Mus musculus Tsc22d3 – TSC22 domain family protein 3

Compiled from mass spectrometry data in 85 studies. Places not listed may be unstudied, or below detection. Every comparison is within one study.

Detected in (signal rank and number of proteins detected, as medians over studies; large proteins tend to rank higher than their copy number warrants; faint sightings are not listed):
  spinal cord — no. 880 of 3400 (2 studies, 790 to 980)
  gonadal adipose tissue — no. 1400 of 6400 (1 study)
  hematopoietic progenitor cells — no. 1500 of 6600 (1 study)
  subcutaneous white adipose tissue — no. 1900 of 6100 (3 studies, 1000 to 3600)
  cardiac outflow tract — no. 1900 of 6200 (1 study)
  ovary — no. 2200 of 7900 (1 study)
  hippocampus — no. 2100 of 6500 (7 studies, 280 to 3200)
  spermatogonia — no. 2100 of 5900 (2 studies, 1600 to 2500)
  cerebellum — no. 2300 of 6000 (5 studies, 1900 to 2900)
  skeletal muscle — no. 1800 of 3700 (6 studies, 1400 to 4000)
  cerebral cortex — no. 2500 of 7000 (3 studies, 1600 to 3800)
  epididymal white adipose tissue — no. 2100 of 4800 (3 studies, 1400 to 2500)
  cortex — no. 2500 of 6700 (1 study)
  muscle — no. 1800 of 3500 (1 study)
  spermatocytes — no. 2700 of 7000 (1 study)
  hypothalamus — no. 2800 of 7100 (3 studies, 2100 to 3400)
  astrocytes — no. 2600 of 6200 (1 study)
  olfactory bulb — no. 2400 of 5200 (2 studies, 2400 to 2500)
  brain — no. 2800 of 6800 (12 studies, middle half 1900 to 3400)
  ventral tegmental area — no. 2000 of 3200 (1 study)
  embryonic cerebral cortex — no. 2900 of 6200 (2 studies, 2500 to 3200)
  liver — no. 2900 of 6400 (12 studies, middle half 2700 to 3300)
  striatum — no. 2900 of 6100 (4 studies, 1800 to 3100)
  glomerulus — no. 3100 of 6200 (2 studies, 2700 to 3600)
  lung — no. 3500 of 7500 (2 studies, 3100 to 3800)
  corpus callosum — no. 2700 of 4500 (1 study)
  stomach — no. 3600 of 7700 (2 studies, 2800 to 4400)
  heart — no. 2900 of 4900 (6 studies, 2100 to 3500)
  glomeruli — no. 4200 of 9700 (1 study)
  hepatocytes — no. 3400 of 5800 (2 studies, 1500 to 5200)
  peritoneal mast cells — no. 3000 of 4700 (1 study)
  testis — no. 4200 of 8400 (3 studies, 2100 to 4600)
  peritoneal macrophages — no. 3800 of 6800 (1 study)
  splenic red pulp macrophages — no. 3800 of 6400 (1 study)
  left atrium — no. 3600 of 5500 (1 study)
  small intestine — no. 3500 of 5200 (1 study)
  right ventricle — no. 3500 of 5100 (1 study)
  visceral adipose tissue — no. 4700 of 8700 (1 study)
  spleen — no. 4600 of 8100 (3 studies, 3200 to 6100)
  somites — no. 4500 of 7500 (1 study)
  microglia — no. 4900 of 8000 (2 studies, 4400 to 5400)
  thalamus — no. 5200 of 8800 (1 study)
  subcutaneous adipose tissue — no. 5200 of 8700 (1 study)
  dorsal root ganglion — no. 4900 of 7900 (3 studies, 3200 to 5900)
  anterior presomitic mesoderm — no. 4900 of 7500 (1 study)
  embryo head — no. 5000 of 7400 (1 study)

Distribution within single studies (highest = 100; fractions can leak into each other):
  gonadal adipose tissue 100, brain 89, skeletal muscle 75, subcutaneous white adipose tissue 66, down to spleen 19
  tectum 100, striatum 75, frontal cortex 60, hippocampus 59, down to cerebellum 33

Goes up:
  TLR9 ligand added vs none, in wild-type B cells stimulated with anti-IgM and anti-CD40, in splenic CD23+ B cells from mice, purified and stimulated in vitro: 1.7× (n=4)
  TLR9 ligand added vs none, in Rock1 knockout B cells stimulated with anti-IgM and anti-CD40, in splenic CD23+ B cells from mice, purified and stimulated in vitro: 1.8× (n=4)
  corticosterone (3 h) vs DMSO, at 31 h, in cultured mouse cells: 1.8× (n=4)
  corticosterone (3 h) vs DMSO, at 43 h, in cultured mouse cells: 1.8× (n=4)
  high-fat diet-induced obesity vs chow-fed control, in inguinal white adipose tissue of adult male C57BL/6J mice: 2× (n=5)
  round spermatids vs late diplotene spermatocytes, in sorted male germ cells from mouse testis: 4.3× (n=3)

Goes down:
  DSS colitis day 80 vs healthy, in decellularized extracellular matrix of colon from mice: quantified only in healthy (n=5)
  lysolecithin lesion at 14 dpi vs no injection, in corpus callosum of mice: 1.6× (n=5)
  AML1-ETO-driven vs MLL-AF9-driven leukemia, in leukemia stem cell-enriched GFP+Kit+ bone marrow cells from mice transplanted with LSK cells transduced with an oncogene: 3.1× (n=4)
  24 h 2D culture of primary hepatocytes vs whole liver, in primary hepatocytes isolated from liver of adult male C57BL/6NTac mice and 2D-cultured vs liver of adult male C57BL/6NTac mice: 4.9× (n=8)
  spared nerve injury vs sham surgery, 14 days after, in sciatic nerve of 4-week-old male mice: 1.7× (n=6)
  IRE1 knockout vs wild type, in murine T cells: 1.7× (n=3)
  Mov10l1 conditional knockout vs littermate control, in testes of adult mice: 2.1× (n=5)

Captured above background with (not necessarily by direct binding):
  Anxa1-Cre APEX2 pull-down vs Cre-negative control, Lrrk2 G2019S vehicle, in streptavidin pull-downs of APEX2-biotinylated proteins from the striatum of adult mice with Anxa1-Cre-targeted dopamine axons: quantified only in G2019S vehicle (n=3)
  Anxa1-Cre APEX2 pull-down vs Cre-negative control, Lrrk2 G2019S vehicle, in streptavidin pull-downs of APEX2-biotinylated proteins from the substantia nigra pars compacta of adult mice with Anxa1-Cre-targeted dopamine neurons: quantified only in G2019S vehicle (n=3)

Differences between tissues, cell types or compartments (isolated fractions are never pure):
  cerebellum vs frontal cortex, in Mus musculus: 1.6× lower (n=8)